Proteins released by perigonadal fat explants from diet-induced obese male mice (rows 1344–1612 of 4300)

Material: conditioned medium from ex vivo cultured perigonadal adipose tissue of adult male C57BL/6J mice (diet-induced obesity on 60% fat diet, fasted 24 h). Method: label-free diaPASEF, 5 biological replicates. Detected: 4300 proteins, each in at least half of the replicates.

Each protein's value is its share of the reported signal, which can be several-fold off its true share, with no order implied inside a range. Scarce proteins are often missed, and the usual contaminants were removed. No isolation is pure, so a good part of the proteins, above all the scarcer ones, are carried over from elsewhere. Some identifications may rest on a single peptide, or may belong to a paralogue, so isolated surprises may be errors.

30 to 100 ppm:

| Symbol | Protein | Annotated in |
| --- | --- | --- |
| Acacb | Acetyl-CoA carboxylase 2 | mitochondrion |
| Acad10 | Acyl-CoA dehydrogenase family member 10 |  |
| Acbd3 | Golgi resident protein GCP60 | Golgi and mitochondrion |
| Acot2 | Acyl-coenzyme A thioesterase 2, mitochondrial | mitochondrion |
| Adamts4 | A disintegrin and metalloproteinase with thrombospondin motifs 4 | secreted and extracellular space |
| Agrn | Agrin | synapse and cell membrane |
| Aimp2 | Aminoacyl tRNA synthase complex-interacting multifunctional protein 2 | cytoplasm and cytosol |
| Akr1b7 | Aldo-keto reductase family 1 member B7 | cytoplasm |
| Alcam | CD166 antigen | cell membrane and cell projection |
| Aldh1l2 | Mitochondrial 10-formyltetrahydrofolate dehydrogenase | mitochondrion |
| Aldh5a1 | Succinate-semialdehyde dehydrogenase, mitochondrial | mitochondrion |
| Ankfy1 | Rabankyrin-5 | cytoplasm and endosome membrane |
| Anp32e | Acidic leucine-rich nuclear phosphoprotein 32 family member E | cytoplasm and nucleus |
| Ap1m1 | AP-1 complex subunit mu-1 | Golgi and cytoplasmic vesicle |
| Ap3b1 | AP-3 complex subunit beta-1 | cytoplasmic vesicle and clathrin-coated vesicle membrane |
| Ap3m1 | AP-3 complex subunit mu-1 | Golgi and cytoplasmic vesicle membrane |
| Apod | Apolipoprotein D | secreted |
| Appl1 | DCC-interacting protein 13-alpha | early endosome membrane and nucleus |
| Arf6 | ADP-ribosylation factor 6 | cytoplasm and cytosol |
| Arglu1 | Arginine and glutamate-rich protein 1 | nucleus and chromosome |
| Asap2 | Arf-GAP with SH3 domain, ANK repeat and PH domain-containing protein 2 | cytoplasm and Golgi |
| Ass1 | Argininosuccinate synthase | cytoplasm and cytosol |
| Auh | Methylglutaconyl-CoA hydratase, mitochondrial | mitochondrion |
| Babam1 | BRISC and BRCA1-A complex member 1 | cytoplasm and nucleus |
| Babam2 | BRISC and BRCA1-A complex member 2 | cytoplasm and nucleus |
| Bag6 | Large proline-rich protein BAG6 | cytoplasm and cytosol |
| Bles03 | UPF0696 protein C11orf68 homolog |  |
| Borcs6 | BLOC-1-related complex subunit 6 | lysosome |
| Brox | BRO1 domain-containing protein BROX | nucleus |
| Btd | Biotinidase | secreted and extracellular space |
| Btf3l4 | Transcription factor BTF3 homolog 4 |  |
| C1ra | Complement C1r-A subcomponent | secreted and cell surface |
| Camk2d | Calcium/calmodulin-dependent protein kinase type II subunit delta | cell membrane and sarcolemma |
| Ccl7 | C-C motif chemokine 7 | secreted |
| Cd109 | CD109 antigen | cell membrane |
| Cda | Cytidine deaminase |  |
| Cdh13 | Cadherin-13 | cell membrane and cytoplasm |
| Cdk5rap3 | CDK5 regulatory subunit-associated protein 3 | endoplasmic reticulum and cytoplasm |
| Chordc1 | Cysteine and histidine-rich domain-containing protein 1 |  |
| Cobll1 | Cordon-bleu protein-like 1 |  |
| Col4a1 | Collagen alpha-1(IV) chain | secreted and extracellular space |
| Commd10 | COMM domain-containing protein 10 | cytoplasm and nucleus |
| Cops6 | COP9 signalosome complex subunit 6 | cytoplasm and nucleus |
| Cpn1 | Carboxypeptidase N catalytic chain | secreted and extracellular space |
| Ctbp1 | C-terminal-binding protein 1 | cytoplasm and nucleus |
| Ctsa | Lysosomal protective protein | lysosome |
| Cul4b | Cullin-4B | cytoplasm and nucleus |
| Cxcl5 | C-X-C motif chemokine 5 | secreted |
| Cyfip1 | Cytoplasmic FMR1-interacting protein 1 | cytoplasm and perinuclear region |
| Dab2 | Disabled homolog 2 | cytoplasmic vesicle and clathrin-coated vesicle membrane |
| Dbnl | Drebrin-like protein | cytoplasm and cytoskeleton |
| Dctn3 | Dynactin subunit 3 | cytoplasm and cytoskeleton |
| Dctn6 | Dynactin subunit 6 | cytoplasm and cytoskeleton |
| Dlg1 | Disks large homolog 1 | cell membrane and basolateral cell membrane |
| Dnaja1 | DnaJ homolog subfamily A member 1 | membrane and cytoplasm |
| Dnajb4 | DnaJ homolog subfamily B member 4 | cytoplasm and cell membrane |
| Dpp7 | Dipeptidyl peptidase 2 | lysosome and cytoplasmic vesicle |
| Dst | Dystonin | cytoplasm and cytoskeleton |
| Dusp23 | Dual specificity protein phosphatase 23 | cytoplasm and cytosol |
| Dync1li1 | Cytoplasmic dynein 1 light intermediate chain 1 | cytoplasm and chromosome |
| Ecpas | Proteasome adapter and scaffold protein ECM29 | endoplasmic reticulum and endosome |
| Eif3d | Eukaryotic translation initiation factor 3 subunit D | cytoplasm |
| Eif3h | Eukaryotic translation initiation factor 3 subunit H | cytoplasm |
| Eif3m | Eukaryotic translation initiation factor 3 subunit M | cytoplasm |
| Eif4a2 | Eukaryotic initiation factor 4A-II |  |
| Eif4g2 | Eukaryotic translation initiation factor 4 gamma 2 |  |
| Eif5b | Eukaryotic translation initiation factor 5B | cytoplasm |
| Eipr1 | EARP and GARP complex-interacting protein 1 | Golgi |
| Elavl1 | ELAV-like protein 1 | cytoplasm and nucleus |
| Epn1 | Epsin-1 | cytoplasm and cell membrane |
| Esam | Endothelial cell-selective adhesion molecule | cell junction and adherens junction |
| Evl | Ena/VASP-like protein | cytoplasm and cytoskeleton |
| Ewsr1 | RNA-binding protein EWS | nucleus and cytoplasm |
| Ezr | Ezrin | apical cell membrane and cell projection |
| F13b | Coagulation factor XIII B chain | secreted |
| Faf1 | FAS-associated factor 1 | nucleus |
| Fahd2a | Oxaloacetate tautomerase Fahd2a, mitochondrial | mitochondrion |
| Fam114a2 | Protein FAM114A2 |  |
| Fbln2 | Fibulin-2 | secreted and extracellular space |
| Fbxo22 | F-box only protein 22 | cytoplasm and myofibril |
| Fcgr2 | Low affinity immunoglobulin gamma Fc region receptor II | cell membrane and cytoplasm |
| Fggy | FGGY carbohydrate kinase domain-containing protein |  |
| Fhl3 | Four and a half LIM domains protein 3 | nucleus and cytoplasm |
| Fnta | Protein farnesyltransferase/geranylgeranyltransferase type-1 subunit alpha |  |
| Fscn1 | Fascin | cytoplasm and cytosol |
| Fuom | Fucose mutarotase |  |
| G3bp1 | Ras GTPase-activating protein-binding protein 1 | cytoplasm and cytosol |
| Ganc | Neutral alpha-glucosidase C |  |
| Gcsh | Glycine cleavage system H protein, mitochondrial | mitochondrion |
| Gga2 | ADP-ribosylation factor-binding protein GGA2 | Golgi and endosome membrane |
| Ggct | Gamma-glutamylcyclotransferase |  |
| Git2 | ARF GTPase-activating protein GIT2 |  |
| Glrx | Glutaredoxin-1 | cytoplasm |
| Gmfg | Glia maturation factor gamma |  |
| Gsdme | Gasdermin-E | cell membrane and cytoplasm |
| Gsta4 | Glutathione S-transferase A4 | cytoplasm |
| Gstm7 | Glutathione S-transferase Mu 7 | cytoplasm |
| Hdgf | Hepatoma-derived growth factor | nucleus and cytoplasm |
| Hdgfl2 | Hepatoma-derived growth factor-related protein 2 | cytoplasm and nucleus |
| Heph | Hephaestin | basolateral cell membrane |
| Hexa | Beta-hexosaminidase subunit alpha | lysosome |
| Hip1 | Huntingtin-interacting protein 1 | cytoplasm and nucleus |
| Hk3 | Hexokinase-3 |  |
| Hmgcs1 | Hydroxymethylglutaryl-CoA synthase, cytoplasmic | cytoplasm |
| Hnrnpm | Heterogeneous nuclear ribonucleoprotein M | nucleus |
| Hsbp1 | Heat shock factor-binding protein 1 | nucleus |
| Hspa2 | Heat shock-related 70 kDa protein 2 | cytoplasm and cytoskeleton |
| Hspa4l | Heat shock 70 kDa protein 4L | cytoplasm and nucleus |
| Htatip2 | Protein HTATIP2 | cytoplasm |
| Iars1 | Isoleucine--tRNA ligase, cytoplasmic | cytoplasm and cytosol |
| Icoslg | ICOS ligand | cell membrane |
| Ifi35 | Interferon-induced 35 kDa protein homolog | cytoplasm and nucleus |
| Igbp1 | Immunoglobulin-binding protein 1 | cytoplasm |
| Igkv5-48 | Immunoglobulin kappa variable 5-48 |  |
| Iglc2 | Ig lambda-2 chain C region |  |
| Il6 | Interleukin-6 | secreted |
| Ilf2 | Interleukin enhancer-binding factor 2 | nucleus and nucleolus |
| Ilf3 | Interleukin enhancer-binding factor 3 | nucleus and nucleolus |
| Inpp5a | Inositol polyphosphate-5-phosphatase A | cell membrane and cell projection |
| Itsn1 | Intersectin-1 | endomembrane system and synapse |
| Klc1 | Kinesin light chain 1 | cell projection and growth cone |
| Kpna4 | Importin subunit alpha-3 | cytoplasm and nucleus |
| Kyat1 | Kynurenine--oxoglutarate transaminase 1 | cytoplasm and cytosol |
| Kyat3 | Kynurenine--oxoglutarate transaminase 3 |  |
| L3mbtl4 | Lethal(3)malignant brain tumor-like protein 4 | nucleus |
| Lamtor5 | Ragulator complex protein LAMTOR5 | lysosome and cytoplasm |
| Lars1 | Leucine--tRNA ligase, cytoplasmic | cytoplasm |
| Ldah | Lipid droplet-associated hydrolase | lipid droplet and endoplasmic reticulum |
| Lgals3bp | Galectin-3-binding protein | secreted and extracellular space |
| Lin7c | Protein lin-7 homolog C | cell membrane and basolateral cell membrane |
| Lman2 | Vesicular integral-membrane protein VIP36 | Golgi |
| Lmnb2 | Lamin-B2 | nucleus |
| Lrrc47 | Leucine-rich repeat-containing protein 47 |  |
| Lsm2 | U6 snRNA-associated Sm-like protein LSm2 | nucleus |
| Lsm4 | U6 snRNA-associated Sm-like protein LSm4 | nucleus |
| Ltn1 | E3 ubiquitin-protein ligase listerin | cytoplasm and cytosol |
| Lypla1 | Acyl-protein thioesterase 1 | cytoplasm and cell membrane |
| Lypla2 | Acyl-protein thioesterase 2 | cytoplasm |
| Macroh2a1 | Core histone macro-H2A.1 | nucleus and chromosome |
| Man2b1 | Lysosomal alpha-mannosidase | lysosome |
| Mapk9 | Mitogen-activated protein kinase 9 | cytoplasm and nucleus |
| Mat2a | S-adenosylmethionine synthase isoform type-2 |  |
| Mbl1 | Mannose-binding protein A | secreted |
| Mbl2 | Mannose-binding protein C | secreted |
| Mcee | Methylmalonyl-CoA epimerase, mitochondrial | mitochondrion |
| Mecp2 | Methyl-CpG-binding protein 2 | nucleus |
| Mgst1 | Microsomal glutathione S-transferase 1 | endoplasmic reticulum and mitochondrion |
| Mospd2 | Motile sperm domain-containing protein 2 | endoplasmic reticulum |
| Mt1 | Metallothionein-1 |  |
| Mxra8 | Matrix remodeling-associated protein 8 | cell membrane and cell junction |
| Nck1 | SH2/SH3 adapter protein Nck1 | cytoplasm and endoplasmic reticulum |
| Ndrg1 | Protein NDRG1 | cytoplasm and cytosol |
| Necap2 | Adaptin ear-binding coat-associated protein 2 | cytoplasmic vesicle and clathrin-coated vesicle membrane |
| Nhlrc2 | NHL repeat-containing protein 2 | cytoplasm and cytosol |
| Nipsnap3b | Protein NipSnap homolog 3B | cytoplasm and cytosol |
| Nme3 | Nucleoside diphosphate kinase 3 | mitochondrion and cytoplasm |
| Nmt1 | Glycylpeptide N-tetradecanoyltransferase 1 | cytoplasm and cytosol |
| Npl | N-acetylneuraminate lyase | cytoplasm |
| Nt5c2 | Cytosolic purine 5'-nucleotidase | cytoplasm and cytosol |
| Nudcd1 | NudC domain-containing protein 1 | cytoplasm and nucleus |
| Nxpe2 | NXPE family member 2 | membrane |
| Ociad1 | OCIA domain-containing protein 1 | endosome |
| Opa3 | Optic atrophy 3 protein homolog | mitochondrion |
| Oplah | 5-oxoprolinase | cytoplasm and cytosol |
| Optn | Optineurin | cytoplasm and perinuclear region |
| Osbpl11 | Oxysterol-binding protein-related protein 11 | late endosome membrane and Golgi |
| Oxr1 | Oxidation resistance protein 1 | mitochondrion and nucleus |
| Pacsin2 | Protein kinase C and casein kinase substrate in neurons protein 2 | cytoplasm and cytoskeleton |
| Palld | Palladin | cytoplasm and cytoskeleton |
| Palm | Paralemmin-1 | cell membrane and cell projection |
| Paox | Peroxisomal N(1)-acetyl-spermine/spermidine oxidase | peroxisome and cytoplasm |
| Pbdc1 | Protein PBDC1 |  |
| Pcca | Propionyl-CoA carboxylase alpha chain, mitochondrial | mitochondrion |
| Pde2a | cGMP-dependent 3',5'-cyclic phosphodiesterase | cytoplasm and mitochondrion |
| Pdha1 | Pyruvate dehydrogenase E1 component subunit alpha, somatic form, mitochondrial | mitochondrion |
| Pecam1 | Platelet endothelial cell adhesion molecule | cell membrane and membrane raft |
| Pex19 | Peroxisomal biogenesis factor 19 | cytoplasm and peroxisome |
| Pfkl | ATP-dependent 6-phosphofructokinase, liver type | cytoplasm |
| Pfn3 | Profilin-3 | cytoplasm and cytoskeleton |
| Pgrmc1 | Membrane-associated progesterone receptor component 1 | microsome membrane and endoplasmic reticulum |
| Phyhd1 | Phytanoyl-CoA dioxygenase domain-containing protein 1 |  |
| Phyhip | Phytanoyl-CoA hydroxylase-interacting protein |  |
| Pin1 | Peptidyl-prolyl cis-trans isomerase NIMA-interacting 1 | nucleus and cytoplasm |
| Pla2g7 | Platelet-activating factor acetylhydrolase | secreted and extracellular space |
| Plbd2 | Putative phospholipase B-like 2 | lysosome |
| Plcb1 | 1-phosphatidylinositol 4,5-bisphosphate phosphodiesterase beta-1 | nucleus and cytoplasm |
| Pld4 | 5'-3' exonuclease PLD4 | endoplasmic reticulum and Golgi |
| Plod1 | Procollagen-lysine,2-oxoglutarate 5-dioxygenase 1 | rough endoplasmic reticulum membrane |
| Ppcdc | Phosphopantothenoylcysteine decarboxylase |  |
| Ppil1 | Peptidyl-prolyl cis-trans isomerase-like 1 | nucleus |
| Ppme1 | Protein phosphatase methylesterase 1 |  |
| Ppp3ca | Protein phosphatase 3 catalytic subunit alpha | cytoplasm and cell membrane |
| Ppp5c | Serine/threonine-protein phosphatase 5 | nucleus and cytoplasm |
| Prpsap2 | Phosphoribosyl pyrophosphate synthase-associated protein 2 |  |
| Psmc4 | 26S proteasome regulatory subunit 6B | cytoplasm and nucleus |
| Ptp4a2 | Protein tyrosine phosphatase type IVA 2 | cell membrane and early endosome |
| Ptpn6 | Tyrosine-protein phosphatase non-receptor type 6 | cytoplasm and nucleus |
| Qki | KH domain-containing RNA-binding protein QKI | cytoplasm and nucleus |
| Rab14 | Ras-related protein Rab-14 | recycling endosome and early endosome membrane |
| Rabggta | Geranylgeranyl transferase type-2 subunit alpha |  |
| Rbbp9 | Serine hydrolase RBBP9 |  |
| Rbm8a | RNA-binding protein 8A | nucleus and cytoplasm |
| Rbp1 | Retinol-binding protein 1 | cytoplasm and lipid droplet |
| Rgcc | Regulator of cell cycle RGCC | cytoplasm and nucleus |
| Rgs10 | Regulator of G-protein signaling 10 | cytoplasm and cytosol |
| Rpl10 | Large ribosomal subunit protein uL16 | cytoplasm |
| Rpl14 | Large ribosomal subunit protein eL14 | cytoplasm |
| Rpl15 | Large ribosomal subunit protein eL15 | cytoplasm |
| Rpl19 | Large ribosomal subunit protein eL19 | cytoplasm |
| Rpl21 | Large ribosomal subunit protein eL21 | cytoplasm and cytosol |
| Rpl3 | Large ribosomal subunit protein uL3 | nucleus and nucleolus |
| Rpl30 | Large ribosomal subunit protein eL30 | cytoplasm |
| Rps15a | Small ribosomal subunit protein uS8 | cytoplasm and nucleus |
| Rps24 | Small ribosomal subunit protein eS24 | cytoplasm and nucleus |
| Rps3a | Small ribosomal subunit protein eS1 | cytoplasm and nucleus |
| Rps6 | Small ribosomal subunit protein eS6 | cytoplasm and nucleus |
| Rragc | Ras-related GTP-binding protein C | cytoplasm and nucleus |
| Ruvbl1 | RuvB-like 1 | nucleus and nucleoplasm |
| Sbds | Ribosome maturation protein SBDS | cytoplasm and nucleus |
| Sdsl | Serine dehydratase-like |  |
| Serpine1 | Plasminogen activator inhibitor 1 | secreted |
| Slc25a4 | ADP/ATP translocase 1 | mitochondrion and membrane |
| Slk | STE20-like serine/threonine-protein kinase | cytoplasm |
| Snrpe | Small nuclear ribonucleoprotein E | cytoplasm and cytosol |
| Snx18 | Sorting nexin-18 | endomembrane system and endosome membrane |
| Snx4 | Sorting nexin-4 | early endosome and early endosome membrane |
| Snx9 | Sorting nexin-9 | cytoplasmic vesicle membrane and cell membrane |
| Srgn | Serglycin | cytoplasmic granule and cytolytic granule |
| Srp14 | Signal recognition particle 14 kDa protein | cytoplasm |
| Srp54 | Signal recognition particle subunit SRP54 | nucleus and cytoplasm |
| Srsf3 | Serine/arginine-rich splicing factor 3 | nucleus and cytoplasm |
| Srsf7 | Serine/arginine-rich splicing factor 7 | nucleus and cytoplasm |
| Stab1 | Stabilin-1 | membrane |
| Suclg1 | Succinate--CoA ligase [ADP/GDP-forming] subunit alpha, mitochondrial | mitochondrion |
| Suclg2 | Succinate--CoA ligase [GDP-forming] subunit beta, mitochondrial | mitochondrion |
| Svep1 | Sushi, von Willebrand factor type A, EGF and pentraxin domain-containing protein 1 | secreted and nucleus |
| Synpo2 | Synaptopodin-2 | nucleus and cytoplasm |
| Tbc1d13 | TBC1 domain family member 13 | membrane and cytoplasm |
| Tbc1d4 | TBC1 domain family member 4 | cytoplasm |
| Tdrp | Testis development-related protein | nucleus and cytoplasm |
| Tenm4 | Teneurin-4 | cell membrane and cell projection |
| Thrsp | Thyroid hormone-inducible hepatic protein | nucleus and cytoplasm |
| Tigar | Fructose-2,6-bisphosphatase TIGAR | cytoplasm and nucleus |
| Timm50 | Mitochondrial import inner membrane translocase subunit TIM50 | mitochondrion |
| Timm8a1/Timm8a2 | Mitochondrial import inner membrane translocase subunit Tim8 A | mitochondrion |
| Tkfc | Triokinase/FMN cyclase |  |
| Tmed10 | Transmembrane emp24 domain-containing protein 10 | endoplasmic reticulum and Golgi |
| Tnpo1 | Transportin-1 | cytoplasm and nucleus |
| Tns3 | Tensin-3 | cell junction and focal adhesion |
| Treml1 | Trem-like transcript 1 protein | cell membrane and cytoplasm |
| Tsnax | Translin-associated protein X | cytoplasm and perinuclear region |
| Ttll12 | Tubulin--tyrosine ligase-like protein 12 | cytoplasm and midbody |
| Txn2 | Thioredoxin, mitochondrial | mitochondrion |
| Txnrd1 | Thioredoxin reductase 1, cytoplasmic | cytoplasm |
| Txnrd2 | Thioredoxin reductase 2, mitochondrial | mitochondrion |
| Uba2 | SUMO-activating enzyme subunit 2 | cytoplasm and nucleus |
| Ube2g1 | Ubiquitin-conjugating enzyme E2 G1 |  |
| Ube3a | Ubiquitin-protein ligase E3A | cytoplasm and nucleus |
| Ubqln2 | Ubiquilin-2 | cytoplasm and nucleus |
| Ubxn1 | UBX domain-containing protein 1 | cytoplasm |
| Uggt1 | UDP-glucose:glycoprotein glucosyltransferase 1 | endoplasmic reticulum |
| Urod | Uroporphyrinogen decarboxylase | cytoplasm and cytosol |
| Usp13 | Ubiquitin carboxyl-terminal hydrolase 13 | cytoplasm |
| Usp47 | Ubiquitin carboxyl-terminal hydrolase 47 | cytoplasm |
| Vasn | Vasorin | membrane |
| Vcam1 | Vascular cell adhesion protein 1 | cell membrane and secreted |
| Xpo1 | Exportin-1 | cytoplasm and nucleus |
| Ybx3 | Y-box-binding protein 3 | cytoplasm and nucleus |
| Zbtb8os | Protein archease |  |